**Liver metabolites of NSG mice six hours after intraperitoneal Fasnall compared with controls**

Female NSG mice were injected intraperitoneally with 10 mg/kg Fasnall, and livers were harvested 6 h later for targeted LC-MS of polar metabolites. Fasnall was sold as a fatty acid synthase inhibitor, but the study shows it inhibits respiratory Complex I. The authors describe it as rapidly cleared from the body, so by 6 h the liver reflects the aftermath of a short exposure.

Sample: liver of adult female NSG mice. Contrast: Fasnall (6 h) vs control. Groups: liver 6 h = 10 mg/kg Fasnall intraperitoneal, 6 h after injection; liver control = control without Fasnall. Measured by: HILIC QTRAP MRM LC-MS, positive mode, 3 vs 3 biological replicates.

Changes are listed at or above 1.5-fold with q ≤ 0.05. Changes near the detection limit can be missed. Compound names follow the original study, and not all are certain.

Of 118 compounds compared, 24 were higher and 15 lower in “liver 6 h” than in “liver control”.

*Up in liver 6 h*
name,fold,same_direction_in,q
CAR 11:0,5.4×,3/3,0.005
Trimethylamine N-oxide,4.4×,3/3,0.005
CAR 13:0,3.1×,3/3,0.005
Acetylcarnitine,3×,3/3,0.003
CAR 14:1,2.9×,3/3,0.003
3-Ureidopropionic acid,2.8×,3/3,0.02
CAR 12:1,2.6×,3/3,0.01
CAR 12:0,2.6×,3/3,0.008
CAR 15:0,2.6×,3/3,0.008
CAR 9:0,2.5×,3/3,0.03
CAR 16:1,2.5×,3/3,0.005
CAR 8:0,2.3×,3/3,0.005
CAR 17:0,2.3×,3/3,0.01
CAR 18:1,2.2×,3/3,0.005
CAR 6:0,2.1×,3/3,0.01
CAR 17:1,2×,3/3,0.03
CAR 14:0,1.9×,3/3,0.01
Adenine,1.8×,3/3,0.003
CAR 16:0,1.7×,3/3,0.007
CAR 2:0,1.7×,3/3,0.003
Valerylcarnitine,1.7×,3/3,0.007
Guanine,1.7×,3/3,0.006
CAR 18:0,1.5×,3/3,0.02
Citrulline,1.5×,3/3,0.02

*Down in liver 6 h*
compound,fold,same_direction_in,q
Kynurenine,2.7×,3/3,0.005
Ethanolamine,2.6×,3/3,0.003
Imidazoleacetic acid,2.4×,3/3,0.005
trans-4-Hydroxyproline,2×,3/3,0.02
Serine,2×,3/3,0.005
Isoleucine,1.9×,3/3,0.005
Threonine,1.9×,3/3,0.003
Methionine,1.8×,3/3,0.003
Leucine,1.7×,3/3,0.005
Tyrosine,1.7×,3/3,0.005
Pantothenic acid,1.6×,3/3,0.03
Asparagine,1.6×,3/3,0.02
Valine,1.6×,3/3,0.003
Ornithine,1.6×,3/3,0.006
Proline,1.6×,3/3,0.004

Acylcarnitines across chain lengths remain elevated, while branched-chain and several other amino acids (leucine, isoleucine, valine, threonine, methionine, serine) are lower. Purine bases (adenine, guanine) and the pyrimidine breakdown product 3-ureidopropionic acid are higher. Trimethylamine N-oxide depends on diet and gut microbes and varies widely between groups of mice, so its rise may not be caused by the drug.